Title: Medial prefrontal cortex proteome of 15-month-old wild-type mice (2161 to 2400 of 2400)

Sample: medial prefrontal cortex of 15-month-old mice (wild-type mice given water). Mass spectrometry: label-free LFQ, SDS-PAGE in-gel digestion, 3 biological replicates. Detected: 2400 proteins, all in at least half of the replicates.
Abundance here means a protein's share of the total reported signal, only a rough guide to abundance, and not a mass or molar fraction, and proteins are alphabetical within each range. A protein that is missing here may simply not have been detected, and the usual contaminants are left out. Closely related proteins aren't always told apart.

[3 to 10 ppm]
Gene name,Protein id,Protein
2410002F23Rik,Q3TE80,RIKEN cDNA 2410002F23 gene
Abhd11,Q8K4F5,sn-1-specific diacylglycerol lipase ABHD11
Abhd14b,Q8VCR7,Putative protein-lysine deacylase ABHD14B
Abhd6,Q8R2Y0,Monoacylglycerol lipase ABHD6
Acot11,Q8VHQ9,Acyl-coenzyme A thioesterase 11
Acsl3,Q9CZW4,Fatty acid CoA ligase Acsl3
Adi1,Q99JT9,Acireductone dioxygenase
Ado,Q6PDY2,2-aminoethanethiol dioxygenase
Adss1,P28650,Adenylosuccinate synthetase isozyme 1
Agpat4,Q8K4X7,1-acyl-sn-glycerol-3-phosphate acyltransferase delta
Aldh1a1/Aldh1a7,P24549,Aldehyde dehydrogenase 1A1
Anp32b,Q9EST5,Acidic leucine-rich nuclear phosphoprotein 32 family member B
Anxa11,P97384,Annexin A11
Apool,Q78IK4,MICOS complex subunit Mic27
Araf,P04627,Serine/threonine-protein kinase A-Raf
Arhgdib,Q61599,Rho GDP-dissociation inhibitor 2
Arhgef9,Q3UTH8,Rho guanine nucleotide exchange factor 9
Arpin,Q9D0A3,Arpin
Atg5,Q99J83,Autophagy protein 5
Atg9a,Q68FE2,Autophagy-related protein 9A
Atp13a1,Q9EPE9,Endoplasmic reticulum transmembrane helix translocase
Atp6v1g1,Q9CR51,V-type proton ATPase subunit G 1
Bles03,Q8VD62,UPF0696 protein C11orf68 homolog
Bpgm,P15327,Bisphosphoglycerate mutase
Brcc3,P46737,Lys-63-specific deubiquitinase BRCC36
Bri3bp,Q8BXV2,BRI3-binding protein
C1qb,P14106,Complement C1q subcomponent subunit B
Cacng2,O88602,Voltage-dependent calcium channel gamma-2 subunit
Casp3,P70677,Caspase-3
Cbr4,Q91VT4,3-oxoacyl-[acyl-carrier-protein] reductase
Ccdc136,Q3TVA9,Coiled-coil domain-containing protein 136
Ccdc177,Q3UHB8,Coiled-coil domain-containing protein 177
Cd9,P40240,CD9 antigen
Cdv3,Q4VAA2,Protein CDV3
Chd4/Chd5,Q6PDQ2,Chromodomain-helicase-DNA-binding protein 4
Chmp1b2/Chmp1b1,Q9CQD4,Charged multivesicular body protein 1B2
Chmp3,Q9CQ10,Charged multivesicular body protein 3
Chp1,P61022,Calcineurin B homologous protein 1
Cirbp,P60824,Cold-inducible RNA-binding protein
Clic1,Q9Z1Q5,Chloride intracellular channel protein 1
Cnbp,P53996,CCHC-type zinc finger nucleic acid binding protein
Coasy,Q9DBL7,Bifunctional coenzyme A synthase
Coq3,Q8BMS4,"Ubiquinone biosynthesis O-methyltransferase, mitochondrial"
Coq5,Q9CXI0,"2-methoxy-6-polyprenyl-1,4-benzoquinol methylase, mitochondrial"
Coq7,P97478,"NADPH-dependent 3-demethoxyubiquinone 3-hydroxylase, mitochondrial"
Cpne4,Q8BLR2,Copine-4
Cpped1,Q8BFS6,Serine/threonine-protein phosphatase CPPED1
Crbn,Q8C7D2,Protein cereblon
Crocc,Q8CJ40,Rootletin
Cryzl2,Q3UNZ8,Quinone oxidoreductase-like protein 2
Csnk1a1,Q8BK63,Casein kinase I isoform alpha
Csnk1g1/Csnk1g2/Csnk1g3,Q8BTH8,Casein kinase I isoform gamma-1
Ddah2,Q99LD8,Putative hydrolase DDAH2
Ddx19a,Q61655,ATP-dependent RNA helicase DDX19A
Dhodh,O35435,"Dihydroorotate dehydrogenase (quinone), mitochondrial"
Dhrs4,Q99LB2,Dehydrogenase/reductase SDR family member 4
Dmwd,Q08274,Dystrophia myotonica WD repeat-containing protein
Dnaja4,Q9JMC3,DnaJ homolog subfamily A member 4
Dnajc7,Q9QYI3,DnaJ homolog subfamily C member 7
Doc2a,Q7TNF0,Double C2-like domain-containing protein alpha
Dock9,Q8BIK4,Dedicator of cytokinesis protein 9
Dtna,Q9D2N4,Dystrobrevin alpha
Efl1,Q8C0D5,Elongation factor-like GTPase 1
Elmo2,Q8BHL5,Engulfment and cell motility protein 2
Elp3,Q9CZX0,Elongator complex protein 3
Emc2,Q9CRD2,ER membrane protein complex subunit 2
Emc7,Q9EP72,Endoplasmic reticulum membrane protein complex subunit 7
Ensa,P60840,Alpha-endosulfine
Fam131b,Q3TY60,Protein FAM131B
Fam241b,Q9D882,Protein FAM241B
Fam98b,Q80VD1,Protein FAM98B
Fbxo22,Q78JE5,F-box only protein 22
Fhl1,P97447,Four and a half LIM domains protein 1
Fxr1,Q61584,RNA-binding protein FXR1
Get4,Q9D1H7,Golgi to ER traffic protein 4 homolog
Ggps1,Q9WTN0,Geranylgeranyl pyrophosphate synthase
Golt1b,Q9CR60,Vesicle transport protein GOT1B
Grm1,P97772,Metabotropic glutamate receptor 1
Gstk1,Q9DCM2,Glutathione S-transferase kappa 1
Gstm2,P15626,Glutathione S-transferase Mu 2
Gucy1a1,Q9ERL9,Guanylate cyclase soluble subunit alpha-1
Haghl,Q9DB32,Hydroxyacylglutathione hydrolase-like protein
Hebp1,Q9R257,Heme-binding protein 1
Hmbs,P22907,Porphobilinogen deaminase
Ilk,O55222,Scaffold protein ILK
Inpp5a,Q7TNC9,Inositol polyphosphate-5-phosphatase A
Isca1,Q9D924,"Iron-sulfur cluster assembly 1 homolog, mitochondrial"
Isoc1,Q91V64,Isochorismatase domain-containing protein 1
Itfg1,Q99KW9,T-cell immunomodulatory protein
Kcna4,Q61423,Potassium voltage-gated channel subfamily A member 4
Kgd4,Q9CQX8,Alpha-ketoglutarate dehydrogenase component 4
Ktn1,A0A087WQF8,Kinectin
Kyat3,Q71RI9,Kynurenine--oxoglutarate transaminase 3
Lamp2,P17047,Lysosome-associated membrane glycoprotein 2
Letmd1,Q924L1,LETM1 domain-containing protein 1
Lin7b,O88951,Protein lin-7 homolog B
Llgl1,Q80Y17,Lethal(2) giant larvae protein homolog 1
Luc7l2,Q7TNC4,Putative RNA-binding protein Luc7-like 2
Lyplal1,Q3UFF7,Lysophospholipase-like protein 1
Lyrm4,Q8K215,LYR motif-containing protein 4
Map2k6,P70236,Dual specificity mitogen-activated protein kinase kinase 6
Map7d2,A2AG50,MAP7 domain-containing protein 2
Mark1,Q8VHJ5,Serine/threonine-protein kinase MARK1
Memo1,Q91VH6,Protein MEMO1
Micos13,Q8R404,MICOS complex subunit MIC13
Mix23,Q8R3Q6,Protein MIX23
Mpp1,P70290,55 kDa erythrocyte membrane protein
Mrpl13,Q9D1P0,Large ribosomal subunit protein uL13m
Mrpl22,Q8BU88,Large ribosomal subunit protein uL22m
Mrpl46,Q9EQI8,Large ribosomal subunit protein mL46
Mrps17,Q9CQE3,Small ribosomal subunit protein uS17m
Mrps23,Q8VE22,Small ribosomal subunit protein mS23
Mrps34,Q9JIK9,Small ribosomal subunit protein mS34
Mtx3,D3YTP3,Metaxin
Myo1b,P46735,Unconventional myosin-Ib
Ncln,Q8VCM8,BOS complex subunit NCLN
Ncs1,Q8BNY6,Neuronal calcium sensor 1
Ncstn,P57716,Nicastrin
Ndufaf3,Q9JKL4,NADH dehydrogenase [ubiquinone] 1 alpha subcomplex assembly factor 3
Nedd4l,Q8CFI0,E3 ubiquitin-protein ligase NEDD4-like
Nfu1,Q9QZ23,"NFU1 iron-sulfur cluster scaffold homolog, mitochondrial"
Nmral1,Q8K2T1,NmrA-like family domain-containing protein 1
Nploc4,P60670,Nuclear protein localization protein 4 homolog
Nt5c3b,Q3UFY7,7-methylguanosine phosphate-specific 5'-nucleotidase
Nudt5,Q9JKX6,ADP-sugar pyrophosphatase
Nup85,Q8R480,Nuclear pore complex protein Nup85
Omp,Q64288,Olfactory marker protein
Osbpl2,Q8BX94,Oxysterol-binding protein-related protein 2
Pcbp3,P57722,Poly(rC)-binding protein 3
Pcnp,Q6P8I4,PEST proteolytic signal-containing nuclear protein
Pcsk1n,Q9QXV0,ProSAAS
Pdap1,Q3UHX2,28 kDa heat- and acid-stable phosphoprotein
Pde4b,B1AWC8,Phosphodiesterase
Pepd,Q11136,Xaa-Pro dipeptidase
Pfdn2,O70591,Prefoldin subunit 2
Phaf1,Q922R1,Phagosome assembly factor 1
Plcb3,P51432,"1-phosphatidylinositol 4,5-bisphosphate phosphodiesterase beta-3"
Ppm1b,P36993,Protein phosphatase 1B
Prkag1,O54950,5'-AMP-activated protein kinase subunit gamma-1
Prmt5,Q8CIG8,Protein arginine N-methyltransferase 5
Prpsap1,Q9D0M1,Phosphoribosyl pyrophosphate synthase-associated protein 1
Psme3,P61290,Proteasome activator complex subunit 3
Psmf1,Q8BHL8,Proteasome inhibitor PI31 subunit
Ptprn2,P80560,Receptor-type tyrosine-protein phosphatase N2
Q91V76,Q91V76,Ester hydrolase C11orf54 homolog
Rab15,Q8K386,Ras-related protein Rab-15
Rab23,P35288,Ras-related protein Rab-23
Rab31,Q921E2,Ras-related protein Rab-31
Rab4a,P56371,Ras-related protein Rab-4A
Ralb,Q9JIW9,Ras-related protein Ral-B
Rasa1,Q91YX7,Ras GTPase-activating protein 1
Rbbp7,Q60973,Histone-binding protein RBBP7
Rbm3,O89086,RNA-binding protein 3
Rbp1,Q00915,Retinol-binding protein 1
Rdh11,Q9QYF1,Retinol dehydrogenase 11
Rdh14,Q9ERI6,Retinol dehydrogenase 14
Reps2,Q80XA6,RalBP1-associated Eps domain-containing protein 2
Rgs20,Q9QZB1,Regulator of G-protein signaling 20
Rida,P52760,2-iminobutanoate/2-iminopropanoate deaminase
Rilpl1,Q9JJC6,RILP-like protein 1
Rin1,Q921Q7,Ras and Rab interactor 1
Rnf14,Q9JI90,E3 ubiquitin-protein ligase RNF14
Rras2/Rras,P62071,Ras-related protein R-Ras2
S100a16,Q9D708,Protein S100-A16
Sarnp,Q9D1J3,SAP domain-containing ribonucleoprotein
Sars2,Q9JJL8,"Serine--tRNA ligase, mitochondrial"
Sbds,P70122,Ribosome maturation protein SBDS
Scn1b,P97952,Sodium channel regulatory subunit beta-1
Scp2,P32020,Sterol carrier protein 2
Sdcbp,O08992,Syntenin-1
Selenoo,Q9DBC0,"Protein adenylyltransferase SelO, mitochondrial"
Sf3a3,Q9D554,Splicing factor 3A subunit 3
Sgtb,Q8VD33,Small glutamine-rich tetratricopeptide repeat-containing protein beta
Sh3bgrl,Q9JJU8,Adapter Sh3bgrl
Sh3bgrl3,Q91VW3,SH3 domain-binding glutamic acid-rich-like protein 3
Sik3,Q6P4S6,Serine/threonine-protein kinase SIK3
Sirt5,Q8K2C6,"NAD-dependent protein deacylase sirtuin-5, mitochondrial"
Slc12a6,Q924N4,Solute carrier family 12 member 6
Slc1a1,P51906,Excitatory amino acid transporter 3
Slc25a10,Q9QZD8,Mitochondrial dicarboxylate carrier
Slc25a27,Q9D6D0,Mitochondrial uncoupling protein 4
Slc39a12,Q5FWH7,Zinc transporter ZIP12
Smap2,Q7TN29,Stromal membrane-associated protein 2
Snu13,Q9D0T1,NHP2-like protein 1
Ssr4,Q62186,Translocon-associated protein subunit delta
Stxbp6,Q8R3T5,Syntaxin-binding protein 6
Taco1,Q8K0Z7,Translational activator of cytochrome c oxidase 1
Tars3,Q8BLY2,"Threonine--tRNA ligase 2, cytoplasmic"
Tbcd,Q8BYA0,Tubulin-specific chaperone D
Tcp11l1,Q8BTG3,T-complex protein 11-like protein 1
Them6,Q80ZW2,Protein THEM6
Tial1,P70318,Nucleolysin TIAR
Tigar,Q8BZA9,"Fructose-2,6-bisphosphatase TIGAR"
Tmem132a,Q922P8,Transmembrane protein 132A
Tmem132b,F7BAB2,Transmembrane protein 132B
Tmem163,Q8C996,Transmembrane protein 163
Tmpo,Q61029,"Lamina-associated polypeptide 2, isoforms beta/delta/epsilon/gamma"
Tmx1,Q8VBT0,Thioredoxin-related transmembrane protein 1
Tomm40l,Q9CZR3,Mitochondrial import receptor subunit TOM40B
Tpm4,Q6IRU2,Tropomyosin alpha-4 chain
Tra2a,Q6PFR5,Transformer-2 protein homolog alpha
Trappc1,Q5NCF2,Trafficking protein particle complex subunit 1
Trappc6b,Q9D289,Trafficking protein particle complex subunit 6B
Tsr2,Q8C8T8,Pre-rRNA-processing protein TSR2 homolog
Ttc9,Q3V038,Tetratricopeptide repeat protein 9A
Ttc9b,Q9D6E4,Tetratricopeptide repeat protein 9B
Ttc9c,Q810A3,Tetratricopeptide repeat protein 9C
Tuba8,Q9JJZ2,Tubulin alpha-8 chain
Tubg2/Tubg1,Q8VCK3,Tubulin gamma-2 chain
Txn,P10639,Thioredoxin
U2af1,Q9D883,Splicing factor U2AF 35 kDa subunit
Ube2z,Q3UE37,Ubiquitin-conjugating enzyme E2 Z
Ufd1,P70362,Ubiquitin recognition factor in ER-associated degradation protein 1
Uqcc2,Q9CQY6,Ubiquinol-cytochrome c reductase complex assembly factor 2
Uros,P51163,Uroporphyrinogen-III synthase
Usp32,F8VPZ3,Ubiquitin carboxyl-terminal hydrolase 32
Vbp1,P61759,Prefoldin subunit 3
Vti1a,O89116,Vesicle transport through interaction with t-SNAREs homolog 1A
Wdr82,Q8BFQ4,WD repeat-containing protein 82

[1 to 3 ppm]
Gene,Protein id,Description
Akr1e2,Q9DCT1,"1,5-anhydro-D-fructose reductase"
Anxa4,P97429,Annexin A4
Apip,Q9WVQ5,Methylthioribulose-1-phosphate dehydratase
Asphd1,Q2TA57,Aspartate beta-hydroxylase domain-containing protein 1
Cox6a1,P43024,"Cytochrome c oxidase subunit 6A1, mitochondrial"
Cutc,Q9D8X1,Copper homeostasis protein cutC homolog
Fbll1,Q80WS3,RNA 2'-O-methyltransferase FBLL1
Fbxl15,Q91W61,F-box/LRR-repeat protein 15
Fuom,Q8R2K1,Fucose mutarotase
Gnpda2,Q9CRC9,Glucosamine-6-phosphate deaminase 2
H1-5,P43276,Histone H1.5
Hsd17b7,O88736,3-keto-steroid reductase/17-beta-hydroxysteroid dehydrogenase 7
Iah1,Q9DB29,Isoamyl acetate-hydrolyzing esterase 1 homolog
Lysmd2,Q9D7V2,LysM and putative peptidoglycan-binding domain-containing protein 2
Map7,O88735,Ensconsin
Mrpl9,Q99N94,Large ribosomal subunit protein bL9m
Oxnad1,Q8VE38,Oxidoreductase NAD-binding domain-containing protein 1
Pam16,Q9CQV1,Mitochondrial import inner membrane translocase subunit TIM16
Rit2,P70425,GTP-binding protein Rit2
Sf3b6,P59708,Splicing factor 3B subunit 6
Skic2,Q6NZR5,Superkiller complex protein 2